**PF3D7_0208100.1, C2 domain-containing protein in Plasmodium falciparum**

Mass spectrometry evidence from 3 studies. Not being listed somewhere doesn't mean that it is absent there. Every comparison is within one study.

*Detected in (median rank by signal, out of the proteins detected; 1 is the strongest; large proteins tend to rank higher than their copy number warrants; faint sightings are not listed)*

• gametocytes; rank 1600 of 4300 (1 study)
• cultured cells; rank 2400 of 3800 (2 studies, 2200 to 2700)
• asexual blood stage (Plasmodium falciparum with Homo sapiens); rank 3100 of 5900 (1 study)